Title: Neutral lipids and sphingolipids of endolysosomes isolated from human SH-SY5Y neuroblastoma cells (1 to 299 of 598)

Endolysosomes were magnetically isolated from human SH-SY5Y neuroblastoma cells lacking phospholipase D3 (PLD3) through CRISPR/Cas9 editing, and from knockout cells stably rescued with wild-type PLD3 or one of two coding variants, M6R or V232M. PLD3 is a lysosomal type II membrane protein whose gene is a risk factor for late-onset Alzheimer's disease. This page pools all lines and covers lipid classes measured in positive ion mode: cholesteryl esters, sphingomyelins, ceramides, hexosylceramides, and mono-, di- and triacylglycerols.

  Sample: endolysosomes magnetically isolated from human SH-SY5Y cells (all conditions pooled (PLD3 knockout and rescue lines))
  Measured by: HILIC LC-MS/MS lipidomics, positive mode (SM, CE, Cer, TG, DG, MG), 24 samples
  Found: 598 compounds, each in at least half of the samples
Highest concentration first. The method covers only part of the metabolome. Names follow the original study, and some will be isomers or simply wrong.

CE 20:1; CE 20:0: seen in 20 of 24; CE 22:6: seen in 21 of 24; CE 18:1: seen in 22 of 24; SM 18:1;O2/16:0; CE 22:5: seen in 22 of 24; CE 20:3; CE 18:2: seen in 12 of 24; CE 20:4: seen in 23 of 24; CE 22:2: seen in 19 of 24; CE 16:0: seen in 15 of 24; CE 20:2.
CE 18:3: seen in 20 of 24; CE 18:0: seen in 22 of 24; CE 22:4: seen in 21 of 24; SM 18:1;O2/24:1; CE 22:1: seen in 21 of 24; CE 20:5: seen in 20 of 24; CE 22:0: seen in 21 of 24; CE 22:3: seen in 12 of 24; CE 14:0: seen in 18 of 24; SM 18:1;O2/18:0; DG 14:1_22:4; DG 18:0_20:4.
MG 20:1: seen in 20 of 24; CE 14:1: seen in 14 of 24; DG 14:0_14:1: seen in 22 of 24; DG 20:0_22:6: seen in 22 of 24; Cer 18:1;O2/24:1; DG 18:1_20:0: seen in 19 of 24; DG 16:0_16:1: seen in 22 of 24; Cer 18:1;O2/16:0; DG 20:0_20:0: seen in 18 of 24; DG 16:0_20:0: seen in 23 of 24; DG 20:0_20:1: seen in 14 of 24; DG 16:0_22:6: seen in 15 of 24.
DG 18:0_20:3; SM 18:1;O2/22:0; Cer 18:1;O2/24:0; DG 14:0_18:1: seen in 17 of 24; DG 20:0_22:5; Cer 18:1;O2/18:0; SM 18:1;O2/22:1; SM 18:1;O2/18:1; HexCer 18:1;O2/16:0; MG 20:0: seen in 22 of 24; SM 18:1;O2/16:1; Cer 18:1;O2/22:5.
Cer 18:1;O2/22:2; DG 18:1_18:1; SM 18:1;O2/24:0; DG 14:0_16:2; Cer 18:1;O2/14:0; TG 18:1_34:1; DG 18:0_22:2: seen in 18 of 24; SM 18:1;O2/14:0; HexCer 18:1;O2/18:0; DG 16:1_16:2: seen in 15 of 24; DG 20:0_22:1; DG 18:0_20:0: seen in 17 of 24.
Cer 18:1;O2/22:0; DG 14:1_20:5: seen in 18 of 24; Cer 18:1;O2/20:0; DG 20:1_22:4: seen in 13 of 24; Cer 18:1;O2/26:0; DG 16:1_22:4: seen in 18 of 24; HexCer 18:1;O2/22:2; SM 18:1;O2/20:0; DG 18:1_22:5: seen in 17 of 24; DG 20:0_20:3: seen in 19 of 24; Cer 18:1;O2/26:1; Cer 18:1;O2/22:3.
SM 18:1;O2/26:1; TG 18:1_36:2; DG 16:1_22:6: seen in 13 of 24; HexCer 18:1;O2/22:0; DG 18:0_20:2: seen in 22 of 24; Cer 18:1;O2/20:4; DG 20:1_22:2: seen in 23 of 24; DG 14:0_20:2: seen in 20 of 24; DG 16:1_22:5: seen in 20 of 24; DG 20:0_22:2: seen in 15 of 24; DG 18:3_20:0: seen in 12 of 24; TG 16:0_34:1.
DG 16:1_20:3: seen in 22 of 24; TG 16:0_36:2; DG 20:0_22:4: seen in 16 of 24; DG 20:0_20:2: seen in 14 of 24; TG 18:1_34:2; DG 14:0_22:1: seen in 20 of 24; Cer 18:1;O2/22:4; DG 22:0_22:4: seen in 19 of 24; DG 18:1_22:1: seen in 20 of 24; Cer 18:1;O2/16:2; DG 18:1_20:2: seen in 15 of 24; DG 16:0_20:4: seen in 15 of 24.
MG 20:4: seen in 21 of 24; DG 18:0_18:0: seen in 13 of 24; TG 18:1_32:1; DG 18:0_22:4: seen in 14 of 24; DG 18:1_22:0: seen in 16 of 24; Cer 18:1;O2/18:1; HexCer 18:1;O2/22:3; DG 14:0_18:3: seen in 17 of 24; DG 20:0_22:0: seen in 13 of 24; MG 22:4: seen in 21 of 24; Cer 18:1;O2/16:1; TG 16:1_34:1.
TG 18:1_36:1; DG 22:2_22:4: seen in 23 of 24; TG 18:1_32:0; DG 18:3_22:5: seen in 21 of 24; MG 20:3: seen in 16 of 24; TG 16:0_34:2; TG 22:6_34:1; TG 16:1_36:2; DG 22:0_22:2: seen in 22 of 24; DG 22:0_22:1: seen in 22 of 24; SM 18:1;O2/20:1; DG 16:1_16:1: seen in 13 of 24.
DG 14:0_22:0: seen in 14 of 24; DG 22:4_22:5: seen in 20 of 24; DG 14:0_22:4: seen in 16 of 24; DG 22:5_22:5: seen in 20 of 24; DG 20:4_22:5: seen in 14 of 24; DG 18:3_22:2: seen in 16 of 24; DG 20:3_22:6: seen in 13 of 24; TG 18:0_34:1; DG 20:3_22:2: seen in 15 of 24; DG 22:1_22:4: seen in 16 of 24; Cer 18:1;O2/20:1; DG 18:3_20:3: seen in 13 of 24.
TG 16:0_32:1; DG 20:2_22:1: seen in 16 of 24; DG 20:3_22:5: seen in 15 of 24; Cer 18:1;O2/18:2; TG 16:0_36:1; Cer 18:1;O2/22:1; TG 18:1_34:0; TG 18:0_36:2; MG 20:5: seen in 12 of 24; TG 18:1_36:3; Cer 18:0;O2/16:0; DG 20:3_22:0: seen in 17 of 24.
TG 22:6_36:2; TG 20:3_34:1; TG 18:1_38:3; TG 18:2_34:1; DG 18:3_18:3: seen in 14 of 24; HexCer 18:1;O2/22:1; DG 20:4_20:5: seen in 14 of 24; TG 16:1_34:2; DG 20:5_20:5: seen in 23 of 24; HexCer 18:1;O2/20:0; DG 20:3_22:4: seen in 16 of 24; Cer 18:1;O2/20:2.
TG 16:0_36:3; TG 16:0_32:0; TG 16:0_38:3; DG 22:2_22:2: seen in 18 of 24; DG 20:3_20:3: seen in 19 of 24; TG 16:1_32:1; HexCer 18:1;O2/16:2; TG 18:2_36:2; TG 18:1_38:4; TG 18:1_32:2; DG 22:1_22:1: seen in 14 of 24; TG 16:0_38:4.
TG 22:6_34:2; TG 22:6_32:1; TG 22:6_36:1; MG 22:1: seen in 13 of 24; TG 20:4_34:1; TG 20:2_34:1; SM 18:1;O2/22:2; Cer 18:0;O2/18:0: seen in 23 of 24; TG 16:1_40:6; TG 18:1_34:3; TG 18:1_38:5; TG 16:1_36:1.
TG 20:3_36:2; TG 22:5_34:1; TG 16:1_32:0; TG 16:0_34:0; TG 18:0_34:2; TG 20:4_36:1; TG 18:1_40:4; TG 16:1_38:4; TG 18:1_38:6; TG 18:1_40:6; TG 18:1_38:2; TG 20:4_36:2.
TG 22:6_32:0; TG 16:0_38:5; Cer 18:1;O2/20:5; TG 18:1_40:5; Cer 18:0;O2/24:1: seen in 23 of 24; TG 20:3_36:1; HexCer 18:1;O2/18:2; TG 16:0_34:3; TG 16:1_36:3; TG 20:2_36:2; TG 16:0_32:2; TG 18:2_34:2.
TG 18:2_36:1; TG 18:2_32:1; TG 18:1_40:7: seen in 23 of 24; TG 16:0_40:6; TG 18:1_36:4; TG 22:6_34:0; TG 20:3_32:1; TG 18:0_32:1; HexCer 18:1;O2/18:1; TG 18:0_36:1; Cer 18:1;O2/22:6; HexCer 18:1;O2/20:2.
TG 16:1_38:3: seen in 23 of 24; TG 22:5_36:1; TG 20:3_34:2; TG 16:0_40:4: seen in 23 of 24; TG 16:0_38:2: seen in 23 of 24; HexCer 18:1;O2/14:0; TG 18:0_36:3; TG 16:1_38:5; TG 18:0_38:3; TG 16:0_40:7; TG 18:0_32:0: seen in 22 of 24; SM 18:1;O2/26:0.
TG 16:1_34:0: seen in 23 of 24; Cer 18:0;O2/22:0: seen in 23 of 24; TG 16:0_36:4: seen in 23 of 24; TG 18:0_40:6; TG 16:0_40:5; TG 20:3_32:0; TG 18:0_38:4; TG 18:2_32:0; TG 22:4_34:1; TG 18:3_34:1; TG 20:4_32:1; TG 16:1_32:2.
TG 22:6_32:2; TG 20:2_32:1; TG 16:0_38:6: seen in 19 of 24; TG 16:1_34:3; TG 22:6_36:3; SM 18:1;O2/14:1; TG 18:0_40:5: seen in 23 of 24; TG 20:2_34:2: seen in 23 of 24; TG 20:3_34:0; Cer 18:0;O2/18:1; TG 18:0_38:5; TG 16:1_40:8: seen in 23 of 24.
TG 22:4_36:1; TG 22:5_32:1; Cer 18:1;O2/18:3; TG 22:5_36:2: seen in 18 of 24; TG 22:5_34:2: seen in 21 of 24; TG 22:6_38:4; Cer 18:0;O2/22:2; TG 20:4_32:0; TG 18:3_36:2; TG 20:4_34:0; TG 22:6_38:3; TG 16:1_38:2.
TG 18:1_36:5; TG 16:1_40:5; TG 20:5_34:1; TG 22:6_40:6; TG 20:2_32:0; TG 18:2_38:3; TG 18:1_40:3; TG 18:1_38:7; TG 18:0_40:7; TG 18:3_38:4: seen in 23 of 24; TG 18:0_40:4: seen in 23 of 24; Cer 18:0;O2/26:1: seen in 22 of 24.
TG 22:6_38:5; TG 22:4_34:2: seen in 20 of 24; TG 20:2_36:1: seen in 23 of 24; TG 18:0_38:6; TG 18:2_40:6; TG 22:6_38:6; TG 18:0_36:4: seen in 23 of 24; TG 18:0_34:0: seen in 17 of 24; TG 22:4_36:2: seen in 21 of 24; TG 16:1_38:6: seen in 23 of 24; TG 18:2_34:0: seen in 22 of 24; TG 20:4_38:4.
TG 22:6_34:3: seen in 23 of 24; TG 16:0_36:5; TG 20:3_38:3; Cer 18:0;O2/14:0: seen in 23 of 24; TG 16:0_38:8: seen in 23 of 24; TG 20:3_32:2: seen in 23 of 24; TG 16:1_36:4: seen in 18 of 24; TG 22:4_32:1: seen in 23 of 24; TG 22:6_38:2; TG 18:2_32:2: seen in 23 of 24; TG 20:2_34:0.

Cholesteryl esters dominate the top of the list, with long-chain and polyunsaturated species such as CE 20:1, CE 20:0 and CE 22:6 ranking alongside CE 18:1. Sphingomyelin SM 18:1;O2/16:0 is the leading sphingolipid. Free cholesterol was not measured, and because the cells were grown in serum-containing medium, some esterified cholesterol may come from internalized lipoproteins.